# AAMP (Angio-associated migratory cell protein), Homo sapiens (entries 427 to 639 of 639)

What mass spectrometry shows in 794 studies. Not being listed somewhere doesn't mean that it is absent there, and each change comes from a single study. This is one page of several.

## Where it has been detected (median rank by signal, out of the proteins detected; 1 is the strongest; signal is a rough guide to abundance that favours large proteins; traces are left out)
* liver metastasis	no. 4000 of 7000 (1 study)
* CD4+CCR6+ T cells	no. 3400 of 5000 (1 study)
* dentate gyrus	no. 3400 of 4900 (1 study)
* HFFF-TERT fibroblasts (Homo sapiens with human cytomegalovirus)	no. 3700 of 5800 (1 study)
* MAST109 cells	no. 4500 of 8700 (1 study)
* monocyte-derived macrophages	no. 3700 of 5800 (4 studies, 2900 to 4700)
* double-positive cells	no. 3700 of 5800 (1 study)
* BT-20 cells	no. 4400 of 8100 (1 study)
* MEL202 R625G-DEG cells	no. 4300 of 7900 (1 study)
* ovarian tumor	no. 4200 of 7300 (3 studies, 3100 to 5000)
* anterior lens capsule	no. 3600 of 5500 (1 study)
* neurons	no. 3700 of 5800 (1 study)
* cancer-associated fibroblasts	no. 4000 of 6700 (2 studies, 3800 to 4300)
* IMR-90 cells	no. 4300 of 7500 (1 study)
* RCC4 cells	no. 4000 of 6300 (1 study)
* medulloblastoma	no. 4400 of 7700 (2 studies, 3200 to 5500)
* liver	no. 3700 of 5400 (6 studies, 2600 to 4500)
* blood outgrowth endothelial cells	no. 4500 of 8300 (1 study)
* pancreas	no. 3700 of 5500 (2 studies, 2900 to 4500)
* NCI-H929 cells	no. 4600 of 8500 (1 study)
* H4 cells	no. 3600 of 5100 (1 study)
* glioblastoma cells	no. 4300 of 7200 (3 studies, 3500 to 4300)
* hippocampal graft (Homo sapiens with Mus musculus)	no. 4400 of 7600 (1 study)
* EA.hy926 cells	no. 4500 of 7900 (2 studies, 3100 to 5800)
* kidney endothelial cells	no. 4600 of 8500 (1 study)
* Mast97 cells	no. 4700 of 8700 (1 study)
* liver endothelial cells	no. 4700 of 8400 (1 study)
* SK-N-BE(2) cells (Homo sapiens with Human alphaherpesvirus 3)	no. 3800 of 5600 (1 study)
* thoracic aorta	no. 4200 of 6800 (1 study)
* iPSC-derived neural cells	no. 4700 of 8300 (1 study)
* induced hepatocytes	no. 3900 of 5900 (1 study)
* NCI-H660 cells	no. 5000 of 9500 (1 study)
* pancreatic neuroendocrine neoplasm	no. 4400 of 7000 (1 study)
* HFFF2 cells	no. 4300 of 6700 (1 study)
* head and neck squamous cell carcinoma tumor	no. 5100 of 9200 (1 study)
* MD55A3 cells	no. 4700 of 7700 (1 study)
* A549-hACE2 cells	no. 4400 of 6700 (1 study)
* KCNR cells	no. 5000 of 8700 (1 study)
* A549-hACE2 cells (Homo sapiens with Severe acute respiratory syndrome coronavirus 2)	no. 4400 of 6700 (1 study)
* TT cells	no. 4900 of 8100 (1 study)
* intestinal organoid monolayers (Homo sapiens with microbial community)	no. 4400 of 6300 (1 study)
* KYSE-270 cells	no. 5000 of 8300 (1 study)
* K029A cells	no. 4500 of 6600 (1 study)
* GSC456 glioblastoma stem cells	no. 4700 of 7000 (1 study)
* colon organoids	no. 4900 of 7500 (1 study)
* fibroblasts (Homo sapiens with Murine respirovirus)	no. 4800 of 7300 (1 study)
* Ishikawa cells	no. 4700 of 6800 (1 study)
* exocrine pancreas	no. 4700 of 6700 (1 study)
* medulloblastoma tumor	no. 5600 of 8300 (1 study)

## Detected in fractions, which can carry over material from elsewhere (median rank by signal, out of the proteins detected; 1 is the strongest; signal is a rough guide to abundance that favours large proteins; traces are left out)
* SW480 cells, culture medium	no. 600 of 5100 (1 study)
* LS1034 cells, culture medium	no. 950 of 5700 (1 study)
* colorectal cancer organoids, culture medium	no. 850 of 3700 (1 study)
* HEK293F cells, cytosol	no. 860 of 2900 (1 study)
* HEK293 cells, cytosol	no. 980 of 3500 (1 study)
* HEK293T cells, microsomes	no. 1500 of 6400 (1 study)
* HEK293F cells, cytoplasm	no. 1500 of 5700 (1 study)
* fibroblasts, cytosol	no. 1700 of 6100 (1 study)
* fibroblasts, cytosol (Homo sapiens with Murine respirovirus)	no. 1700 of 5900 (1 study)

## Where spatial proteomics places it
* cytosol	U2OS cells, NCI-H2009 cells, Flp-In 293 cells, HEK293 cells, SGBS adipocytes, SGBS preadipocytes, CFBE41o- cells, A549 cells

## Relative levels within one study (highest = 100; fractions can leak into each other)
* pleura cancer cell lines 100, soft tissue cancer cell lines 86, autonomic ganglia cancer cell lines 76, haematopoietic and lymphoid cancer cell lines 67, down to central nervous system cancer cell lines 39
* LCC2 cells 100, MCF7 cells 62, SK-BR-3 cells 55, HCC1569 cells 51, down to HCC70 cells 40
* HCC38 cells 100, CAL-51 cells 85, T47D cells 78, MDA-MB-157 cells 76, down to SUM149PT cells 51
* HCC1599 cells 100, HCC2157 cells 96, MDA-MB-453 cells 77, MDA-MB-468 cells 72, down to HCC1937 cells 51
* induced pluripotent stem cells 100, embryoid bodies 54, foreskin fibroblasts 42
* THP-1 cells 100, NB4 cells 96, SIG-M5 cells 94, EOL-1 cells 91, down to Kasumi-1 cells 29
* SH-4 cells 100, SK-MEL-3 cells 93, SK-MEL-1 cells 79, G-361 cells 76, down to RPMI-7951 cells 40
* SU.86.86 cells 100, COR-L24 cells 68, TT cells 45, KYSE-270 cells 38
* HEK293T cells 100, HCT116 cells 62, U2OS cells 52, RPE1 cells 51
* PH5CH hepatocytes 100, HepG2 cells 87, Hep3B cells 80, Huh7 cells 76, down to HLE cells 45
* NCI-H2030 cells 100, BLM cells 97, MCF7 cells 80, SK-MEL-147 cells 73, down to K562 cells 31
* HPAC cells 100, MIA PaCa-2 cells 80, Panc 10.05 cells 80, PANC-1 cells 61, down to AsPC-1 cells 52
* RKO cells 100, HepG2 cells 44, K562 cells 42, U2OS cells 38, down to LNCaP cells 4
* PH5CH-LTm cells 100, PH5CM-LTb1 cells 99, PH5CH cells 97, HepG2 cells 85, down to HLE cells 44
* NCI-H1975 cells culture medium 100, NCI-H23 cells culture medium 94, NCI-H1437 cells culture medium 43
* NIH:OVCAR-3 cells 100, ES-2 cells 63, A2780 cells 55, IGROV1 cells 38, down to JHOC-5 cells 14
* fractions of neural stem cells: cytosol 100, whole 77, nucleus 27
* fractions of HEK293T cells: whole 100, microsomes 67, REEP5-positive ER membrane vesicles 26

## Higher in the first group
* dBET6-resistant vs parental, in human A1847 ovarian cancer cells: 1.9x (n=4)
* NS1 G184R vs NS1 G184 virus (dsRNA-binding mutant, F103/M106 background), in human A549 cells: 1.6x (n=6)
* EBV infection (2 days) vs uninfected, in primary B cells isolated from human peripheral blood and cultured: 2x (n=3)
* EBV infection (4 days) vs uninfected, in primary B cells isolated from human peripheral blood and cultured: 1.7x (n=3)
* SARS-CoV-2 infection (24 h) vs mock, in human Calu-3 cells: 1.4x (n=3)
* Plasmax vs DMEM culture medium, in human CRL-1620 brain cancer cells: 1.7x (n=3)
* rosiglitazone vs solvent control, in adipocytes differentiated in culture from stromal vascular fraction cells of human subcutaneous adipose tissue: 1.8x (n=7)
* invasive carcinoma vs FOXJ1-negative epithelium, in laser-microdissected epithelial cells from human fallopian tube lesions and high-grade serous carcinoma: 1.6x (n=6)
* 5 µM FRB44 vs untreated, in patient-derived GNS166 glioma stem cells cultured as adherent neural stem cell cultures: 1.5x (n=4)
* 5 µM FRB56 vs untreated, in patient-derived GNS166 glioma stem cells cultured as adherent neural stem cell cultures: 1.8x (n=4)
* UVA irradiation (24 h) vs unirradiated, in human HaCaT keratinocyte cell line: 1.8x (n=5)
* BRG1 knockout after 8 months vs early time point, in human HCT116 colorectal cancer cells: 1.3x (n=2)
* heat shock vs control, in crude chromatin fraction of human HEK293 cells: 3.5x (n=3)
* heat shock followed by recovery vs control, in crude chromatin fraction of human HEK293 cells: 4.1x (n=3)
* MG132 vs DMSO in complete medium, in human HEK293T cells: 1.8x (n=4)
* MG132 vs DMSO in cysteine-free medium, in human HEK293T cells: 1.6x (n=4)
* MERS-CoV infection (24 h) vs mock, in human Huh7 hepatoma cells: 1.3x (n=3)
* DMAG-17 (3 days) vs untreated, in proliferative early-passage human IMR90 lung fibroblasts: 1.5x (n=3)
* iPSC 201B7 vs parental dermal fibroblasts, in human induced pluripotent stem cells 201B7 vs human dermal fibroblasts HDF1388 in culture: 3.4x (n=3)
* imatinib-resistant ImR vs parental K562, both drug-free, in human K562 chronic myeloid leukemia cells and their imatinib-resistant derivative ImR: 2.2x (n=4)
* classical Hodgkin lymphoma cells vs germinal centre B cells, in laser-microdissected cells from FFPE lymph node tissue of a patient with composite lymphoma: 5.7x (n=4, technical repeats)
* stimulation (anti-CD3/CD28, IL-12, IL-18, 18 h) vs IL-2 only, in IL-2 expanded human MAIT cells isolated from blood and cultured: 1.7x (n=4)
* wheldone (1 µM, 24 h) vs DMSO, in human OV231 ovarian cancer cells: 1.8x (n=3)
* signet ring carcinoma cells vs non-cancerous epithelial cells, in laser-microdissected cells from formalin-fixed prostate tissue of a patient with signet ring cell carcinoma: 1.7x (n=3)
* ZNF217 knockout vs wild type, in human RC-K8 lymphoma cell clones: 1.6x (n=4)
* CTCF degradation by IAA (48 h) vs untreated, in human SEM B-cell acute lymphoblastic leukemia cells carrying an auxin-inducible degron on CTCF: 1.4x (n=3)
* 10 µM TBBPS vs DMSO (8 days), in in vitro differentiated human SGBS adipocytes: 1.5x (n=4)
* differentiation for 10 days vs undifferentiated, wild type, in human SH-SY5Y neuroblastoma cells: 1.6x (n=3)
* 10-fold excess cysteine vs complete medium (24 h), in human SKBR3 cells: 1.8x (n=3)
* etoposide-resistant WERI-ETOR vs parental WERI-RB1, in human WERI-RB1 retinoblastoma cells: 1.6x (n=5)

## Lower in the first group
* 6 Gy irradiation (48 h) vs untreated, in PBRM1 knockout cells, in human 1BR3-hTERT immortalized fibroblasts: 1.3x (n=2)
* vemurafenib (24 h) vs untreated, in human A375 melanoma cells: 1.5x (n=3)
* tubercidin vs DMSO, SARS-CoV infected, in human A549-ACE2 cells: 1.7x (n=4)
* tubercidin vs DMSO, SARS-CoV-2 infected, in human A549-ACE2 cells: 1.8x (n=4)
* osteogenic induction for 14 days vs growth medium (day 0), mock control cells, in human ASC/TERT1 adipose-derived mesenchymal stem cells carrying an empty vector: 1.7x (n=3)
* osteogenic induction for 14 days vs growth medium (day 0), control shRNA cells, in human ASC/TERT1 adipose-derived mesenchymal stem cells carrying a control shRNA vector: 1.9x (n=3)
* BT-549 triple-negative breast cancer cells vs non-tumorigenic MCF-10A cells, in human BT-549 breast cancer cells vs human MCF-10A breast epithelial cells: 2.8x (n=9)
* 3D culture vs 2D culture, in human C3A hepatocellular carcinoma cells: 1.7x (n=3)
* TWS119 (7 µmol/L) vs DMSO, in chronically stimulated human primary CD8+ T cells expanded in culture: 1.9x (n=3)
* cortical organoids (IDMA medium) vs undifferentiated iPSCs, in 10-week cortical organoids differentiated from human induced pluripotent stem cells vs human induced pluripotent stem cells (UCLiOO017-A-1 line): 4.6x (n=3)
* cortical organoids (BrainPhys medium) vs undifferentiated iPSCs, in 10-week cortical organoids differentiated from human induced pluripotent stem cells vs human induced pluripotent stem cells (UCLiOO017-A-1 line): 11x (n=3)
* embryoid bodies vs iPSCs, in embryoid bodies differentiated from human hi12 iPSCs vs human hi12 induced pluripotent stem cells: 1.9x (n=3)
* embryoid body differentiation vs undifferentiated stem cells, in embryoid bodies differentiated from human H9 embryonic stem cells vs human H9 embryonic stem cells: 1.6x (n=3)
* embryoid body differentiation vs undifferentiated stem cells, in embryoid bodies differentiated from human HS980 embryonic stem cells vs human HS980 embryonic stem cells: 1.4x (n=3)
* Alzheimer's disease (Braak 4-6) vs non-demented controls (Braak 0-3), in frontal cortex tissue homogenates from human donors: 1.6x (n=30)
* 20 µM berberine vs DMSO control, in human HCT116 colon cancer cells: quantified only in control (n=3, technical repeats)
* 40 µM berberine vs DMSO control, in human HCT116 colon cancer cells: quantified only in control (n=3, technical repeats)
* MRPS27 knockout vs wild type, in human HEK293 cells: 4.5x (n=4)
* cycloheximide (100 µg/ml, 24 h) vs DMSO, in human HEK293 cells: 1.3x (n=3)
* chronic heat stress 39 °C for 4 days vs 37 °C, wild type, in human HEK293T cells: 1.5x (n=3)
* cPDS vs untreated, in human HEK293T cells: 1.6x (n=5)
* DMAC1 knockout vs wild type, in human HEK293T cells: 1.9x (n=3)
* day 11 vs day 7 of culture, in human hematopoietic stem cells cultured ex vivo: quantified only in Day 7 (n=4)
* day 12 of hepatogenic differentiation vs day 0 undifferentiated, in human induced pluripotent stem cells undergoing hepatogenic differentiation: 2.2x (n=4)
* day 12 of HC3X differentiation vs day 0 undifferentiated, in human induced pluripotent stem cells undergoing hepatogenic differentiation: 2.2x (n=4)
* day 20 of HC3X differentiation vs day 0 undifferentiated, in human induced pluripotent stem cells undergoing hepatogenic differentiation: 3.6x (n=4)
* narciclasine (24 h) vs DMSO, in human HMC3 microglial cells: 1.6x (n=3)
* induced hepatocytes vs iPSCs, both control, in induced hepatocytes differentiated from human iPSCs in culture vs human induced pluripotent stem cells: 1.6x (n=5)
* Ngn2-induced neurons (18 days) vs hiPSCs, in human hiPSC-derived Ngn2-induced neurons vs human hiPSCs: 4x (n=2)
* day 4 vs day 0 of neuronal differentiation, in H9 human embryonic stem cells differentiating into induced neurons by NGN2 induction: 1.5x (n=2)
* day 6 vs day 0 of neuronal differentiation, in H9 human embryonic stem cells differentiating into induced neurons by NGN2 induction: 1.6x (n=2)
* day 8 vs day 0 of neuronal differentiation, in H9 human embryonic stem cells differentiating into induced neurons by NGN2 induction: 1.4x (n=2)
* day 10 vs day 0 of neuronal differentiation, in H9 human embryonic stem cells differentiating into induced neurons by NGN2 induction: 1.6x (n=2)
* day 12 vs day 0 of neuronal differentiation, in H9 human embryonic stem cells differentiating into induced neurons by NGN2 induction: 2x (n=2)
* 9 days of differentiation vs undifferentiated iPSCs, in human iPSC-derived NGN2-induced glial-free excitatory neurons (igNeurons) differentiated from iPSCs: 2.3x (n=3)
* day 40 neurons vs undifferentiated iPSCs, in human iPSC-derived NGN2-induced glial-free excitatory neurons (igNeurons) differentiated from iPSCs: 2.7x (n=3)
* day 7 of neuronal induction vs undifferentiated iPSCs, in human iPSC-derived cells carrying doxycycline-inducible NGN2, cultured feeder-free: 2.6x (n=3)
* day 14 of neuronal induction vs undifferentiated iPSCs, in human iPSC-derived cells carrying doxycycline-inducible NGN2, cultured feeder-free: 2.4x (n=3)
* day 60 vs day 5 of maturation, wild type, in human iPSC-derived cardiomyocytes: 2.1x (n=3)
* day 17 of differentiation vs day 0, in human induced pluripotent stem cells differentiated into keratinocytes in culture: 1.6x (n=5)
* day 3 of neuronal differentiation vs undifferentiated iPSCs, in human KOLF2.1J iPSCs differentiated into neurons in culture: 1.7x (n=5)
* day 7 of neuronal differentiation vs undifferentiated iPSCs, in human KOLF2.1J iPSCs differentiated into neurons in culture: 4.3x (n=5)
* day 10 of neuronal differentiation vs undifferentiated iPSCs, in human KOLF2.1J iPSCs differentiated into neurons in culture: 3.6x (n=5)
* day 14 of neuronal differentiation vs undifferentiated iPSCs, in human KOLF2.1J iPSCs differentiated into neurons in culture: 3.8x (n=5); this study has 2 more such comparisons
* day 5 vs day 0 of doxycycline-induced NGN3 differentiation, in human NGN3-inducible iPSC-derived neurons (NGN3m line) differentiated in culture: 1.7x (n=3)
* day 4 of differentiation vs day 0 iPSCs, in human Ff-I01 iPSCs differentiated into hepatocyte-like cells in 2D culture: 2.9x (n=2)
* day 7 of differentiation vs day 0 iPSCs, in human Ff-I01 iPSCs differentiated into hepatocyte-like cells in 2D culture: 4x (n=3)
* day 9 of differentiation vs day 0 iPSCs, in human Ff-I01 iPSCs differentiated into hepatocyte-like cells in 2D culture: 3x (n=3)
* day 11 of differentiation vs day 0 iPSCs, in human Ff-I01 iPSCs differentiated into hepatocyte-like cells in 2D culture: 3.6x (n=3); this study has 3 more such comparisons
* hypoxia (1% O2, 48 h) vs normoxia at day 20, in iPSC-derived kidney organoids at day 20 of differentiation: 1.9x (n=4)
* LNCaP prostate cancer cells vs benign RWPE-1 cells, both in MEM, in human LNCaP prostate cancer cells vs human RWPE-1 benign prostate epithelial cells: 2.9x (n=3)
* compound T (48 h) vs DMSO, in human LNCaP cells: 5.3x (n=3)
* day 15 of differentiation vs day 0, wild type, in human LUHMES cells differentiated towards neurons in culture: 2.6x (n=3)
* TGF-β1 (10 days) vs untreated, in human MCF10A cells: 1.3x (n=2)
* STARD7 shRNA knockdown vs control shRNA, in human MCF7 breast cancer cells: 1.6x (n=3)
* palbociclib (7 days) vs DMSO, in serum-containing medium, in human MDA-MB-231 breast cancer cells: 1.5x (n=2)
* palbociclib (7 days) vs DMSO, serum-free medium for the last 24 h, in human MDA-MB-231 breast cancer cells: 1.3x (n=3)
* TR-57 (150 nM, 48 h) vs DMSO vehicle, in human MDA-MB-231 triple-negative breast cancer cells: 1.5x (n=11)
* radioresistant vs parental (radiosensitive), in human MDA-MB-231 triple-negative breast cancer cells: 2.3x (n=3)
* JPH203 vs untreated, in human MIA PaCa-2 pancreatic cancer cells: 1.3x (n=3)
* E14 (1 µM, 18 h) vs DMSO, in human MM.1S multiple myeloma cells: 1.7x (n=4)
* IFN-γ (48 h) vs no IFN-γ, both with PTP4A1 siRNA, in human NCI-H1944 lung adenocarcinoma cells: 1.4x (n=3)
* compound T (48 h) vs DMSO, in human NCI-H660 cells: 1.5x (n=3)
* PRLX-93936 (500 nM, 10 h) vs DMSO, in human PANC-1 pancreatic cancer cells: 1.5x (n=3)
* RMC-7977 (168 h) vs DMSO, in human PANC-1 pancreatic cancer cells: 1.6x (n=3)
* 5 uM brequinar (24 h) vs DMSO, in human PaTu-8902 pancreatic cancer cells: 1.3x (n=3)
* 500 nM brequinar (7 days) vs DMSO, in human PaTu-8902 pancreatic cancer cells: 1.5x (n=3)
* compound T (48 h) vs DMSO, in human PC3 cells: 3.4x (n=3)
* cisplatin-induced drug-resistant cells vs parental, in single human PC3 prostate cancer cells: 1.5x (n=72)
* day 3 vs day 0 of neuronal induction, 2D culture, in human ReNcell neural stem cells differentiated into neurons: 1.9x (n=2)
* day 8 vs day 0 of neuronal induction, 2D culture, in human ReNcell neural stem cells differentiated into neurons: 1.7x (n=2)
* day 18 vs day 0 of neuronal induction, 2D culture, in human ReNcell neural stem cells differentiated into neurons: 1.3x (n=2)
* differentiated vs undifferentiated, wild type, in human SH-SY5Y neuroblastoma cells: 1.5x (n=3)
* retinoic acid in 10% FBS for 6 days vs undifferentiated, in human SH-SY5Y neuroblastoma cells: 2x (n=3)
* retinoic acid then retinoic acid plus TPA in 10% FBS for 6 days vs undifferentiated, in human SH-SY5Y neuroblastoma cells: 2.3x (n=3)
* retinoic acid in 3% FBS for 6 days vs undifferentiated, in human SH-SY5Y neuroblastoma cells: 1.5x (n=3)
* 4 days vs 0 min of differentiation, in human pluripotent stem cells differentiating into cerebral organoids: 1.3x (n=4)
* 8 days vs 0 min of differentiation, in human pluripotent stem cells differentiating into cerebral organoids: 1.4x (n=4)
* hypoxia vs normoxia, both at pH 7.4, in human SW1222 colorectal cancer cells: 1.5x (n=3)
* hypoxia vs normoxia, both at pH 6.4, in human SW1222 colorectal cancer cells: 2x (n=3)
* acidic pH 6.4 vs pH 7.4, both in hypoxia, in human SW1222 colorectal cancer cells: 1.6x (n=3)
* oxaliplatin vs untreated, both with OGT knockdown, in human SW620 colorectal cancer cells: quantified only in siOGT (n=3)
* Semliki Forest virus infection vs mock, in human THP-1 cells: 1.6x (n=4)
* DON vs untreated, in human U1 promonocytic cells latently infected with HIV-1: 1.5x (n=3)
* DON plus prostratin vs untreated, in human U1 promonocytic cells latently infected with HIV-1: 1.5x (n=3)

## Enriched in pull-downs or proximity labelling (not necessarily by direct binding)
* wild-type envelope pull-down vs control pull-down, in anti-FLAG pull-downs from human HaCaT keratinocytes expressing FLAG-tagged dengue virus envelope protein: quantified only in HaCaT WT E (n=3)
* SH-SZT2 pull-down (starved) vs SH-GFP pull-down, in anti-Strep pull-downs from human HEK293 Flp-In T-REx cells inducibly expressing SH-tagged bait: 7.8x (n=6)
* APEX2-ULK1 vs APEX2 alone, both with FIP200 siRNA, in APEX2 proximity-labelling streptavidin pull-downs from human HEK293 Flp-In T-REx cells: 2.3x (n=3)
* hydroxylamine-treated (S-palmitoylated protein enrichment) vs no hydroxylamine control, in acyl-biotin exchange streptavidin pull-downs from human HEK293 cells: 6x (n=4)
* GlcNAz labeling vs no GlcNAz, in GlcNAz click-chemistry pull-downs from human HEK293T cells: 5.8x (n=3)
* GPER1-APEX2 with estradiol vs APEX2-NES control, in streptavidin pull-downs of biotinylated proteins from human HEK293T cells transiently expressing APEX2 fusion proteins: 2.7x (n=3)
* Flag-p62 pull-down vs empty vector pull-down, in anti-Flag pull-downs from human HEK293T cells: 25x (n=3)

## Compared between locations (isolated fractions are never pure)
* nucleus vs cytosol, resting cells, in Homo sapiens CD4+ T cells: 6.3x lower (n=3)
* membrane/organelle fraction vs cytosol, resting cells, in Homo sapiens CD4+ T cells: 3.5x lower (n=3)
* supermeres vs extracellular vesicle pellet, 2D culture, in conditioned medium of human DiFi colorectal cancer cells: 6.4x higher (n=3)
* fibroblasts vs iPSCs, in Homo sapiens: 2.4x lower (n=3)
* foreskin fibroblasts vs H9 embryonic stem cells, in Homo sapiens: 1.7x lower (n=3)
* nuclear fraction vs cytoplasmic fraction, in Homo sapiens HEK293F cells: 7.2x lower (n=4)
* microsomes vs cell lysate, in human HEK293T cells expressing cleavable epitope-tagged REEP5: 1.6x lower (n=3)
* Huh-7 Lunet hepatoma cells vs HEK293 cells, in Homo sapiens: 1.6x lower (n=4)
* hiPS cells vs HEK293 cells, both carrying inducible KRAB-dCas9, in Homo sapiens: 1.9x lower (n=3)
* KURAMOCHI vs NIHOVCAR3 cells, in Homo sapiens: 4.2x lower (n=6)
* liver sinusoidal endothelial cells vs hepatocytes, in Homo sapiens: 3x higher (n=3)
* nucleus vs whole cell input, in human neural stem cells: 2.6x lower (n=4)
* nucleus vs cytosol, in human neural stem cells: 3.5x lower (n=4)
* hSYN1::dTomato+ neurons vs SOX2::EGFP+ progenitors at day 40, in Homo sapiens: 1.5x lower (n=3)